## Leaf proteome of a southern leaf blight-susceptible popcorn (Zea mays) inbred line 4 days after Bipolaris maydis inoculation (1 to 169 of 677)

Leaves were taken from plants of the popcorn inbred line L51 at the V4 stage, four days after they were sprayed with conidia of Bipolaris maydis. This fungus causes southern leaf blight, and L51 is susceptible to it. Whole-leaf protein was extracted by trichloroacetic acid/acetone precipitation and quantified by label-free data-independent mass spectrometry.

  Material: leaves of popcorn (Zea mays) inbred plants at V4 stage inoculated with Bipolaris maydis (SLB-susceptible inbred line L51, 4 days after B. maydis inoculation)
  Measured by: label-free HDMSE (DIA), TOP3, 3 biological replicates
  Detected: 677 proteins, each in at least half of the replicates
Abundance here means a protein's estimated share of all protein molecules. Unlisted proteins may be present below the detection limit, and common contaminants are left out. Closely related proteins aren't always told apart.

Rank	Symbol	Protein name	Amount (%)
1	PSBO_0	Oxygen evolving complex 33kDa subunit	1.4
2	LOC107648855	Oxygen-evolving enhancer protein 2-1 chloroplastic	1.2
3	RBCS	Ribulose bisphosphate carboxylase small subunit, chloroplastic	1.1
4	PPA6	Soluble inorganic pyrophosphatase 6 chloroplastic	1
5	psaC	Photosystem I iron-sulfur center	0.93
6	glp1	Germin-like protein	0.92
7	LOC100277261	50S ribosomal protein L12, chloroplastic	0.87
8	PSBO_1	Oxygen-evolving enhancer protein 1, chloroplastic	0.85
9	psaD_1	Photosystem I reaction center subunit II	0.84
10	LOC542372	PEP carboxylase	0.84
11	ZEAMMB73_Zm00001d018779	Oxygen-evolving enhancer protein 2-1 chloroplastic	0.84
12	ZEAMMB73_Zm00001d047789	ATP synthase B chain	0.82
13	RBCS_1	Ribulose bisphosphate carboxylase small chain	0.82
14	CYP	Peptidyl-prolyl cis-trans isomerase	0.8
15	rbcL	Ribulose bisphosphate carboxylase large chain	0.8
16	LOC100136885	Superoxide dismutase	0.77
17	LOC100273354	Cytochrome b6-f complex iron-sulfur subunit	0.75
18	ADK1	Adenylate kinase, chloroplastic	0.73
19	ZEAMMB73_Zm00001d037681	Vegetative storage protein 2	0.71
20	PSAH	Photosystem I reaction center subunit VI, chloroplastic	0.7
21	ZEAMMB73_Zm00001d022630	Extracellular ribonuclease LE	0.7
22	ZEAMMB73_Zm00001d021703	Oxygen evolving complex2	0.7
23	psbH	Photosystem II reaction center protein H	0.67
24	LOC100283327	Photosystem I reaction center subunit IV A	0.66
25	LOC100282043	Photosystem II repair protein PSB27-H1 chloroplastic	0.63
26	LOC100283751	Thylakoid lumenal 16.5 kDa protein chloroplastic	0.63
27	PETE_1	Plastocyanin	0.62
28	TRM1_1	Thioredoxin M-type	0.61
29	LOC103653580	Peptidyl-prolyl cis-trans isomerase	0.61
30	pKIWI502_1	FAD/NAD(P)-binding oxidoreductase	0.59
31	LOC103640889	Thioredoxin M-type, chloroplastic	0.58
32	MIFH_1	Macrophage migration inhibitory factor	0.57
33	PETE_0	Plastocyanin	0.57
34	ZEAMMB73_Zm00001d038867	Uncharacterized protein	0.55
35	LOC100283690	Peroxiredoxin Q chloroplastic	0.55
36	FDX5_1	Ferredoxin	0.54
37	ZEAMMB73_Zm00001d031696	Peptidylprolyl isomerase	0.54
38	PNSL5_1	Peptidyl-prolyl cis-trans isomerase	0.54
39	LOC100501458	Histone H2B	0.53
40	CAB8	Chlorophyll a-b binding protein, chloroplastic	0.53
41	ZEAMMB73_Zm00001d003712	Abscisic acid stress ripening3	0.53
42	PPDK1	Pyruvate, phosphate dikinase 1, chloroplastic	0.51
43	LOC100381602	Nucleoside diphosphate kinase	0.48
44	H4_7	Histone H4	0.48
45	LOC100278648	Nodulin-related protein 1	0.48
46	MDHC_0	Malate dehydrogenase	0.47
47	ZEAMMB73_Zm00001d034705	Uncharacterized protein	0.47
48	ZEAMMB73_Zm00001d006403	ATP synthase subunit beta	0.47
49	PSBQ2	Oxygen-evolving enhancer protein 3-2, chloroplastic	0.47
50	PSAN	Photosystem I reaction center subunit N, chloroplastic	0.46
51	ZEAMMB73_Zm00001d028709	Ascorbate peroxidase homolog3	0.46
52	ZEAMMB73_Zm00001d046940	Peptidylprolyl isomerase	0.45
53	CYP38	Peptidyl-prolyl cis-trans isomerase	0.45
54	LOC103625835	Photosystem I reaction center subunit III chloroplastic	0.44
55	GAPB	Glyceraldehyde-3-phosphate dehydrogenase	0.44
56	CAB1	Chlorophyll a-b binding protein, chloroplastic	0.44
57	GAPA	Glyceraldehyde-3-phosphate dehydrogenase A, chloroplastic	0.43
58	ZEAMMB73_Zm00001d053798	Glyceraldehyde-3-phosphate dehydrogenase	0.43
59	At2g37660_0	NAD-dependent epimerase/dehydratase	0.42
60	LOC100282049	Thylakoid lumenal 19 kDa protein	0.42
61	LOC100191938	DREPP4 protein	0.42
62	LOC100281199	Chloroplast oxygen-evolving complex/thylakoid lumenal 25.6kDa protein	0.4
63	TL17	Thylakoid lumenal 17 protein, chloroplastic	0.4
64	ZEAMMB73_Zm00001d019518	Photosystem I reaction center subunit IV A	0.4
65	ZEAMMB73_Zm00001d038579	Phosphoglycerate kinase	0.4
66	LOC100282887	Peptidyl-prolyl cis-trans isomerase	0.4
67	DHAR3	Dehydroascorbate reductase like1	0.39
68	psbF	Cytochrome b559 subunit beta	0.39
69	ZEAMMB73_Zm00001d049694	Ribosome-recycling factor chloroplastic	0.38
70	GLU2	4-hydroxy-7-methoxy-3-oxo-3,4-dihydro-2H-1,4-benzoxazin-2-yl glucoside beta-D-glucosidase 2, chloroplastic	0.37
71	RPP2B	Large ribosomal subunit protein P2B	0.36
72	LOC103639279	APx1-Cytosolic Ascorbate Peroxidase	0.36
73	DHAR2	Dehydroascorbate reductase	0.35
74	LOC100216904	Chaperonin	0.35
75	ZmGR1b	Cortical cell-delineating protein	0.34
76	LOC100194029	NAD(P)-binding Rossmann-fold superfamily protein	0.34
77	LOC100282845	Phosphoribulokinase	0.34
78	atpA	ATP synthase subunit alpha, chloroplastic	0.34
79	ZEAMMB73_Zm00001d018386	Aspartate aminotransferase chloroplastic	0.34
80	ZEAMMB73_Zm00001d044685	Non-specific lipid-transfer protein	0.34
81	ZEAMMB73_Zm00001d039777	Cell number regulator 8	0.34
82	LOC100276652	Photosystem II 5 kDa protein, chloroplastic	0.33
83	ZEAMMB73_Zm00001d039387	SOUL heme-binding family protein	0.33
84	LOC100276340	NAD(P)H-quinone oxidoreductase subunit S chloroplastic	0.33
85	ZEAMMB73_Zm00001d044686	Non-specific lipid-transfer protein	0.33
86	GAPC1	Glyceraldehyde-3-phosphate dehydrogenase 1, cytosolic	0.33
87	ZEAMMB73_Zm00001d018623	Photosynthetic NDH subunit of lumenal location 3 chloroplastic	0.33
88	LOC103631990	Protein containing PDZ domain a K-box domain and a TPR region	0.33
89	ZEAMMB73_Zm00001d010871	Thioredoxin F2 chloroplastic	0.33
90	ZEAMMB73_Zm00001d044925	CP12-1	0.33
91	LOC100286020	Photosystem I reaction center subunit psaK	0.33
92	LOC100281315	Nascent polypeptide-associated complex alpha subunit-like protein	0.32
93	TRX-X_1	Thioredoxin X	0.32
94	SODCC.3	Superoxide dismutase [Cu-Zn] 4A	0.32
95	MP3	Membrane steroid-binding protein 1	0.32
96	LOC100273379	Reactive Intermediate Deaminase A chloroplastic	0.31
97	FDX2	Ferredoxin-2, chloroplastic	0.31
98	MOD1	NADP-dependent malic enzyme, chloroplastic	0.31
99	LOC100274292	Hydroxyproline-rich glycoprotein family protein	0.31
100	mbd105	Brain acid soluble protein 1	0.31
101	petA	Cytochrome f	0.31
102	ZEAMMB73_Zm00001d031899	Malate dehydrogenase6	0.31
103	PRXIIE-1	Peroxiredoxin-2E-1, chloroplastic	0.31
104	ZEAMMB73_Zm00001d016691	Copper transport protein CCH	0.3
105	LOC100285173	50S ribosomal protein L11 chloroplastic	0.3
106	ZEAMMB73_Zm00001d038163	Pyruvate, phosphate dikinase	0.3
107	LOC100273026	Cytochrome b6-f complex iron-sulfur subunit	0.3
108	LOC100272974	Thylakoid lumenal 29 kDa protein chloroplastic	0.29
109	ZEAMMB73_Zm00001d018069	ATP synthase chloroplast subunit1	0.29
110	pis7	Protease inhibitor	0.29
111	ZEAMMB73_Zm00001d042049	Ferredoxin--NADP reductase, chloroplastic	0.28
112	ENO1	Enolase 1	0.28
113	LOC100273196	Fructose-bisphosphate aldolase	0.28
114	rab17	Dehydrin DHN1	0.28
115	PNSL4	Peptidylprolyl isomerase	0.28
116	LOC100273479	Peroxidase	0.28
117	LOC100278234	Glyceraldehyde-3-phosphate dehydrogenase A	0.27
118	GST3	Glutathione S-transferase 3	0.27
119	FDX5	Ferredoxin	0.27
120	LOC100281791	Chlorophyll a-b binding protein, chloroplastic	0.26
121	ZEAMMB73_Zm00001d012287	DUF7148 domain-containing protein	0.26
122	ROC4_1	RNA-binding protein CP31B chloroplastic	0.26
123	Os07g0662500	Elongation factor 1-beta	0.25
124	ZEAMMB73_Zm00001d042840	Sedoheptulose-17-bisphosphatase chloroplastic	0.25
125	HrBP1	Harpin binding protein 1	0.25
126	atpF	ATP synthase subunit b, chloroplastic	0.24
127	LOC100191222	Triosephosphate isomerase	0.24
128	BROM1_4	Fruit bromelain	0.24
129	L-FNRI	Ferredoxin--NADP reductase, chloroplastic	0.24
130	LHCB5_0	Chlorophyll a-b binding protein, chloroplastic	0.24
131	ZEAMMB73_Zm00001d004843	Abscisic acid stress ripening2	0.23
132	P19656	Non-specific lipid-transfer protein	0.23
133	LOC100284546	Macrophage migration inhibitory factor	0.23
134	ZEAMMB73_Zm00001d023340	Elongation factor P	0.23
135	ZEAMMB73_Zm00001d043167	PsbP domain-containing protein 6 chloroplastic	0.23
136	ZEAMMB73_Zm00001d003730	Histone H3.2	0.23
137	UBF9	Ubiquitin-ribosomal protein eS31 fusion protein	0.23
138	ZEAMMB73_Zm00001d030346	Hsp20/alpha crystallin family protein	0.23
139	ZEAMMB73_Zm00001d034479	Histone H1	0.23
140	BMY1	Beta-amylase	0.22
141	RCA1	Ribulose bisphosphate carboxylase/oxygenase activase, chloroplastic	0.22
142	LOC100283201	Minor allergen Alt a 7	0.22
143	LOC100273254	Extensin-like protein	0.22
144	RPL3_5	50S ribosomal protein L3, chloroplastic	0.22
145	LOC542525	Chitinase chem5	0.22
146	ZEAMMB73_Zm00001d022505	Superoxide dismutase	0.22
147	LOC100274365	Ribulose-phosphate 3-epimerase	0.21
148	P06671	Chlorophyll a-b binding protein, chloroplastic	0.21
149	Os05g0401100	Beta-propeller domain of methanol dehydrogenase type	0.21
150	FDX1	Ferredoxin	0.21
151	ndhO	NAD(P)H-quinone oxidoreductase subunit O chloroplastic	0.2
152	LOC100282109	Stem 28 kDa glycoprotein	0.2
153	Os01g0913000_0	Putative thioredoxin superfamily protein	0.2
154	ZEAMMB73_Zm00001d013039	Photosystem I subunit d1	0.2
155	LOC100191248	20 kDa chaperonin chloroplastic	0.2
156	LOC100281148	SNF7 family protein	0.2
157	LOC100272863	Post-illumination chlorophyll fluorescence increase	0.2
158	ZEAMMB73_Zm00001d024518	Acyl-CoA-binding protein1	0.2
159	ndpk1	Nucleoside diphosphate kinase 1	0.2
160	LOC100282880	40S ribosomal protein S12	0.2
161	Lhcb4*1	Chlorophyll a-b binding protein, chloroplastic	0.2
162	ZEAMMB73_Zm00001d029365	Non-specific lipid transfer protein-like 1	0.19
163	LOC103650331	Beta-glucosidase 17	0.19
164	LOC103625729	DPP6 N-terminal domain-like protein	0.19
165	LOC100272913	Fructose-bisphosphate aldolase	0.19
166	LOC100274264	Malate dehydrogenase	0.19
167	COR410_1	Dehydrin COR410	0.19
168	FTRC	Ferredoxin-thioredoxin reductase catalytic chain, chloroplastic	0.19
169	LOC100281879	Chlorophyll a-b binding protein, chloroplastic	0.19

The most abundant proteins are photosynthetic: oxygen-evolving complex subunits, Rubisco small subunit, photosystem I subunits, plastocyanin and ferredoxin. The C4 enzymes PEP carboxylase and pyruvate, phosphate dikinase are also present, as expected for a maize leaf. Only maize sequences were searched, so fungal proteins would not be detected.